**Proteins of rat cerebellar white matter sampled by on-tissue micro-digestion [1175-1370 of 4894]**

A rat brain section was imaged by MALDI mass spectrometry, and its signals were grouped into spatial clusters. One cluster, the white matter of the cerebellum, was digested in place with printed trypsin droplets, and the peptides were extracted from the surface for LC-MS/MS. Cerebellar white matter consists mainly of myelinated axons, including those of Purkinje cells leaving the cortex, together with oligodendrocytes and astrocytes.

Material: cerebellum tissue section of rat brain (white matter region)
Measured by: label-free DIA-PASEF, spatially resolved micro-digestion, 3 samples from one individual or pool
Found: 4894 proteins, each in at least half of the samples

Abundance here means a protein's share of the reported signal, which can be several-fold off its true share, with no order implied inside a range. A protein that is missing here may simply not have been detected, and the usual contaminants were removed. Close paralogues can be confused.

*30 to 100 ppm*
Abca8a
Abhd16a
Ablim1
Acadm
Acot11
Agfg1
Ahnak2
Aifm3
Ajm1
Akr1e2
Aldh1a1
Aldh1b1
Ap3d1
Ap3m2
Ap3s2
Ap5z1
App
Arf3/Arf1
Arnt2
Arpin
Atad1
Atp6v1g1
Btbd17
C19h1orf198
C1qbp
Ca1
Camk2g
Cbs
Ccdc22
Ccdc92
Cd99
Cdkn1b
Chmp4b
Chordc1
Cnn3
Coa3
Cryz
Csnk1d
Ctnna2
Ctnnb1
Cul3
Cyb5b
Dao
Dbn1
Dbt
Ddah1
Ddb1
Dnajb2
Drg2
Dync1i2
Eef1d
Eif3j
Eif3k
Eipr1
Eprs1
Exoc4
Fis1
Fkbp8
Flot2
Fsd1
Fubp1
Fyn
Gap43
Gapvd1
Gcdh
Gclm
Gipc1
Git1
Gjb6
Gmppa
Gopc
Gpm6b
Gpt
Grk2
Grm1
Gstt3
Hbg1
Hcfc1
Hdlbp
Hibch
Hip1r
Hnrnpa0
Hnrnpul2
Hsdl2
Hyou1
Idh1
Ilf2
Impact
Isca1
Kbtbd11
Kif3a
Klc1
Ktn1
L2hgdh
Larp1
Lcmt1
Lhpp
Limch1
Lin7a
Lonp1
Lypla1
Map2k2
Map2k6
Mars1
Mccc1
Mindy2
Mlec
Mtcl3
Mtmr2
Mug1
Nadk2
Naxe
Nckap1
Nova1
Nqo1
Nudc
Ociad1
Oga
Ogt
Osbpl1a
Otud6b
Pa2g4
Pcca
Pclo
Pcnp
Pcyt1a
Pcyt2
Pfdn1
Pgrmc1
Pgrmc2
Phospho1
Pip4k2b
Pitpnm1
Plcb4
Plcxd3
Plekhd1
Pnpo
Ppib
Ppm1f
Ppp1r17
Ppp2r5b
Ppp2r5d
Psmc6
Psmd7
Pspc1
Ptprz1
Pyroxd2
Rab5a
Rabggta
Rdh14
Renbp
Rims1
Rlbp1
Rock2
Rpl13
Rpl38
Rps6ka1
Rps7
Rraga/RragB
Rtraf
Sarm1
Sbds
Scg2
Scn1b
Scn2a
Sec23a
Sf3b3
Sgip1
Sgta
Shank2
Sirt5
Slc25a1
Slc2a3
Slc6a17
Slc8a2
Slc9a1
Sorbs1
Srsf2
Stxbp3
Sult4a1
Tbcd
Timm50
Tjp1
Tmem11
Tpm4
Tpp1
Trappc9
Ttc1
Txndc12
Txndc17
Txnl1
Usp14
Vars1
Vps29
Vta1
Wdr47